Homo sapiens MIOS – GATOR2 complex protein MIOS (entries 1 to 213 of 426)

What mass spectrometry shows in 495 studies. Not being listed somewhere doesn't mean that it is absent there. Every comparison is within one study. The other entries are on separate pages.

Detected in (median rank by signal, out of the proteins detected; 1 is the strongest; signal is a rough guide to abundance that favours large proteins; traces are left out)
cholangiocytes  #520 of 7500 (1 study)
Flp-In 293 cells  #790 of 7700 (1 study)
HEK293 Flp-In cells  #1100 of 8400 (1 study)
anterior lens capsule  #1200 of 5500 (1 study)
trophectoderm-like cells  #1500 of 8600 (1 study)
THP-1 macrophages (Homo sapiens with Vaccinia virus)  #1500 of 7200 (1 study)
A549 cells (Homo sapiens with Influenza A virus)  #1700 of 8800 (2 studies, 1400 to 2000)
D283 Med cells  #2000 of 9600 (1 study)
cultured breast cell line  #1700 of 6900 (1 study)
renal proximal tubular epithelial cells  #1800 of 7500 (1 study)
NALM-6 cells  #1900 of 8100 (1 study)
JJN-3 cells  #2000 of 8400 (1 study)
renal proximal tubular epithelial cells (Homo sapiens with BK polyomavirus)  #1900 of 7500 (1 study)
retinal pigment epithelium  #1800 of 7100 (1 study)
carotid atherosclerotic plaque  #1500 of 4400 (1 study)
skin tumor  #1800 of 6500 (1 study)
urothelial cells (Homo sapiens with BK polyomavirus)  #2000 of 7500 (1 study)
fibroblasts (Homo sapiens with Human betaherpesvirus 5)  #1900 of 6900 (1 study)
urothelial cells  #2000 of 7500 (1 study)
1321N1 cells  #2500 of 11000 (1 study)
TEX cells  #2000 of 6800 (1 study)
colon cancer cells  #2100 of 6100 (1 study)
craniopharyngioma  #1600 of 3600 (1 study)
sperm  #1900 of 5000 (3 studies, 140 to 4900)
bone marrow mesenchymal stem cells  #2300 of 7100 (1 study)
OCI-Ly1 cells  #2500 of 7900 (1 study)
kidney tubulointerstitium  #2300 of 6800 (1 study)
MEL202 R625G-DEG cells  #2500 of 7900 (1 study)
iPSC-derived microglia  #2300 of 6700 (2 studies, 2000 to 2600)
HFFF-TERT fibroblasts (Homo sapiens with Human betaherpesvirus 5)  #2400 of 7000 (2 studies, 1700 to 3100)
soleus muscle  #2200 of 5800 (1 study)
iPSC-derived retinal pigment epithelium  #2500 of 7600 (1 study)
KBM-7 cells  #2500 of 7500 (1 study)
fibroblasts  #2500 of 7000 (2 studies, 1900 to 3000)
prostate cancer organoids  #2500 of 7100 (1 study)
osteoblasts  #2500 of 7100 (1 study)
RC-K8 cells  #2600 of 7800 (1 study)
LS1034 cells  #2700 of 7900 (1 study)
valve interstitial cells  #2600 of 7600 (1 study)
cervical squamous cell carcinoma cells  #2400 of 6300 (1 study)
NCI-H1568 cells  #2600 of 7200 (1 study)
LS180 cells  #3200 of 11000 (1 study)
CD34+ hematopoietic stem/progenitor cells  #2500 of 7000 (1 study)
Hs 578T cells  #2300 of 5500 (1 study)
iPSC-derived neural cells  #2800 of 8300 (1 study)
bone marrow plasma cells  #2200 of 4900 (2 studies, 1600 to 2700)
pericytes  #2500 of 6500 (1 study)
SaOS-2 cells  #2300 of 5400 (2 studies, 2200 to 2400)
naive T cells  #2300 of 5400 (1 study)
kidney tubular epithelial cells  #3000 of 9200 (1 study)
iris  #1700 of 2800 (1 study)
peripheral blood mononuclear cells  #2500 of 6100 (4 studies, 1400 to 4300)
cultured cancer cells  #2900 of 8300 (1 study)
kidney tubules  #2300 of 5000 (1 study)
cultured adipocytes  #2500 of 6000 (1 study)
rectal cancer  #2100 of 4000 (1 study)
MDA-MB-468 cells  #2600 of 6200 (4 studies, 2200 to 2900)
embryoid bodies  #2800 of 7200 (1 study)
memory T cells  #2400 of 5500 (1 study)
iPSC-derived astrocytes  #2700 of 6900 (3 studies, 1400 to 3000)
iPSC-derived cardiomyocytes  #3400 of 11000 (1 study)
SK-BR-3 cells  #2400 of 5600 (1 study)
HL-60 cells  #2500 of 5600 (2 studies, 1900 to 3000)
LP-1 cells  #3000 of 8100 (1 study)
embryonic stem cells  #2900 of 7200 (5 studies, 2100 to 4200)
lung  #3100 of 8800 (3 studies, 1500 to 4200)
kidney  #2400 of 5200 (2 studies)
iPS cells  #2900 of 7100 (2 studies, 2300 to 3400)
kidney cortex  #2700 of 6200 (1 study)
pancreatic islets  #2800 of 6900 (1 study)
HMy2.C1R cells  #3000 of 7700 (1 study)
BT-20 cells  #3100 of 8100 (1 study)
RKO cells  #2900 of 7000 (5 studies, 2600 to 3500)
mesangial cells  #2900 of 6800 (1 study)
NCI-H929 cells  #3200 of 8500 (1 study)
pericytes (Homo sapiens with Human immunodeficiency virus 1 with Severe acute respiratory syndrome coronavirus 2)  #2800 of 6500 (1 study)
SK-MEL-28 cells  #3700 of 11000 (1 study)
osteosarcoma cells  #3000 of 7100 (1 study)
giant cell tumor of bone cells  #3000 of 7000 (1 study)
NB1 cells  #3300 of 8300 (2 studies, 2200 to 4400)
NT2-D1 cells  #2500 of 4800 (1 study)
fibroblasts (Homo sapiens with Murine respirovirus)  #3000 of 7300 (1 study)
hepatocytes  #2500 of 4800 (4 studies, 2200 to 3000)
colorectal cancer organoids  #2900 of 6400 (1 study)
OE33 cells  #2700 of 5500 (1 study)
pancreas  #2600 of 5400 (2 studies, 2600 to 2700)
hESC-derived organoids  #3100 of 7200 (1 study)
midbrain organoids  #2900 of 6300 (1 study)
articular chondrocytes  #3100 of 7200 (1 study)
pericytes (Homo sapiens with Severe acute respiratory syndrome coronavirus 2)  #2900 of 6500 (1 study)
TIG-3 cells  #3000 of 6700 (1 study)
induced pluripotent stem cells  #3200 of 7700 (14 studies, middle half 2400 to 3700)
LNCaP AI cells  #3000 of 6700 (1 study)
BT-474 cells  #2800 of 5800 (4 studies, 2100 to 4600)
SNU-C5 cells (Homo sapiens with Escherichia coli)  #3500 of 9100 (1 study)
MD55A3 cells  #3200 of 7700 (1 study)
skeletal muscle fibers  #2100 of 3200 (1 study)
Hep3B2.1-7 cells  #3000 of 6600 (1 study)
HFFF-TERT fibroblasts  #3100 of 6900 (2 studies, 2900 to 3300)
GSC456 glioblastoma stem cells  #3100 of 7000 (1 study)
U2OS cells  #3100 of 6700 (11 studies, middle half 2600 to 3900)
transplanted colon organoids  #2600 of 4700 (1 study)
medulloblastoma tumor  #3400 of 8300 (1 study)
melanoma  #3200 of 7400 (2 studies, 3000 to 3400)
exocrine pancreas  #2900 of 5800 (2 studies, 2700 to 3000)
HFFF-TERT fibroblasts (Homo sapiens with Vaccinia virus)  #3100 of 6900 (2 studies, 2800 to 3400)
choroid plexus organoids  #3000 of 6300 (1 study)
skeletal muscle myotubes  #2200 of 3300 (1 study)
mobilized peripheral blood CD34+ cells  #3400 of 8300 (1 study)
CD3+ T cells  #2100 of 3100 (1 study)
glioma stem cells  #3500 of 8500 (2 studies, 2800 to 4200)
white matter  #3200 of 6900 (1 study)
SNU-C5 cells  #3400 of 8000 (1 study)
prefrontal cortex  #3500 of 8500 (1 study)
regulatory T cells  #2100 of 3100 (1 study)
TT cells  #3500 of 8100 (1 study)
BT-549 cells  #3200 of 7000 (3 studies, 2500 to 4700)
ARPE-19 cells  #3500 of 8300 (1 study)
HT-1080 cells  #3600 of 8500 (2 studies, 3300 to 3900)
Kasumi-1 cells  #2600 of 4500 (1 study)
AsPC-1 cells  #3200 of 6700 (1 study)
imBMEP-A cells  #2300 of 3500 (1 study)
placenta barrier model  #3300 of 7000 (1 study)
Huh7 cells (Homo sapiens with MERS coronavirus)  #3300 of 6900 (1 study)
iPSC-derived dopaminergic neurons  #3700 of 8800 (1 study)
HEK293 cells  #3400 of 7300 (23 studies, middle half 3100 to 4000)
subcutaneous adipose tissue  #2500 of 3900 (1 study)
lentoid bodies  #3700 of 8700 (1 study)
patient-derived tumoroids  #3300 of 6600 (1 study)
MM.1S cells  #3100 of 6200 (4 studies, 2400 to 3500)
Expi293F cells  #2300 of 3400 (1 study)
blood neutrophils  #2900 of 5000 (1 study)
MAST109 cells  #3800 of 8700 (1 study)
Huh7 cells (Homo sapiens with SARS coronavirus)  #3300 of 6500 (1 study)
peripheral blood leukocytes  #2600 of 4100 (1 study)
CD4+ T cells  #3600 of 7700 (2 studies, 3300 to 3900)
cerebral organoids  #3400 of 6800 (4 studies, 2800 to 3900)
foreskin fibroblasts  #3500 of 7200 (1 study)
SUM159PT cells  #3000 of 5600 (5 studies, 2000 to 3400)
HFFF-TERT fibroblasts (Homo sapiens with human cytomegalovirus)  #3100 of 5800 (1 study)
NCI-H660 cells  #4000 of 9500 (1 study)
liver  #3000 of 5400 (6 studies, 2200 to 4000)
H9 embryonic stem cells  #2800 of 4600 (1 study)
induced neurons  #3600 of 7600 (3 studies, 1500 to 4600)
iPSC-derived macrophages  #3500 of 7200 (2 studies, 3200 to 3800)
epidermis of skin equivalent  #2500 of 3700 (1 study)
SW1463 cells  #3900 of 8600 (1 study)
pancreatic tumor  #3800 of 8200 (2 studies)
RPTEC/TERT1 cells  #2600 of 4000 (1 study)
MCF-7 cells  #3600 of 7300 (12 studies, middle half 3200 to 4400)
metastatic pancreatic ductal adenocarcinoma tumor  #3500 of 7000 (1 study)
myotubes  #2900 of 4800 (1 study)
iPSC-derived neurons  #3800 of 8200 (2 studies, 3400 to 4200)
VCaP cells  #3600 of 7100 (1 study)
medulloblastoma  #3700 of 7700 (2 studies, 3400 to 4100)
breast  #3600 of 7300 (1 study)
organotypic epidermis  #3500 of 6700 (1 study)
esophagus  #3300 of 5900 (2 studies, 2700 to 3800)
cortical organoids  #3100 of 5400 (2 studies, 2900 to 3400)
KCNR cells  #4000 of 8700 (1 study)
CD4+CCR6+ T cells  #3000 of 5000 (1 study)
SK-N-BE(2) cells  #3500 of 6600 (2 studies, 3400 to 3500)
PC-3 cells  #3600 of 7200 (6 studies, 2300 to 4800)
cancer-associated fibroblasts  #3500 of 6700 (2 studies, 3300 to 3700)
SCaBER cells  #3100 of 5400 (1 study)
iPSC-derived neuronal cells  #3700 of 7600 (1 study)
Ramos cells  #3500 of 6800 (1 study)
HAP1 cells  #3600 of 7100 (9 studies, middle half 2600 to 4200)
HLE-B3 cells  #2900 of 4600 (1 study)
adrenal gland  #3600 of 6900 (2 studies, 3100 to 4100)
H460 cells  #3500 of 6500 (1 study)
HCT-15 cells  #3200 of 5400 (1 study)
SH-SY5Y cells  #3800 of 7500 (11 studies, middle half 3500 to 4100)
DLD-1 cells  #3800 of 7800 (4 studies, 1600 to 4800)
AML cells  #3400 of 6000 (3 studies, 3000 to 4300)
peripheral blood leukemia cells  #3300 of 5600 (2 studies, 2900 to 3600)
KM12 cells  #3600 of 6700 (1 study)
breast tumor  #2900 of 4400 (2 studies, 2600 to 3100)
SU.86.86 cells  #3900 of 7900 (1 study)
Flp-In T-REx 293 cells  #4000 of 8300 (1 study)
MelJuSo cells  #3600 of 6700 (1 study)
QBI-293 cells  #3600 of 7000 (1 study)
Mast97 cells  #4100 of 8700 (1 study)
JeKo-1 cells  #3300 of 5500 (1 study)
bone marrow mesenchymal stromal cells  #3300 of 5800 (1 study)
HEK293T cells  #3700 of 7200 (19 studies, middle half 3300 to 4000)
T-REx-293 cells  #4200 of 8900 (1 study)
AMO-1 cells  #3200 of 5300 (1 study)
THP-1 macrophages  #3300 of 5600 (3 studies, 1600 to 3700)
hTERT RPE-1 cells  #3900 of 7800 (2 studies, 2800 to 5000)
cancer cell lines  #3700 of 6900 (2 studies, 3200 to 4100)
SNU-423 cells  #3600 of 6600 (1 study)
synovial fibroblasts  #3400 of 6000 (1 study)
T47D cells  #3300 of 5600 (3 studies, 3100 to 4700)
U-87 MG cells  #4000 of 7900 (2 studies, 3200 to 4700)
liver spheroids  #3400 of 5900 (1 study)
H1299 cells  #3900 of 7500 (2 studies, 3800 to 4000)
A673 cells  #3600 of 6300 (1 study)
MCF10A cells  #3800 of 7300 (4 studies, 3000 to 4500)
leukemic stem/progenitor cells  #4000 of 7800 (1 study)
lymphoma cell lines  #4300 of 9100 (1 study)
stem cell-derived cerebral organoids  #3400 of 5600 (1 study)
HFFF2 cells  #3700 of 6700 (1 study)
peripheral blood AML blasts  #3400 of 5500 (1 study)
HEK293T cells (Homo sapiens with Severe acute respiratory syndrome coronavirus 2)  #3300 of 5200 (1 study)
iPSC-derived cortical neurons  #3100 of 4600 (1 study)
LNCaP cells  #3600 of 6300 (5 studies, 2000 to 3900)
MDA-MB-231-LM2 cells  #3400 of 5600 (1 study)
HaCaT cells  #4200 of 8400 (3 studies, 3600 to 4600)
mesenchymal stem cells  #3800 of 6900 (2 studies, 3700 to 3900)
thoracic aorta  #3800 of 6800 (1 study)
Ishikawa cells  #3800 of 6800 (1 study)
blastocyst  #3500 of 5800 (1 study)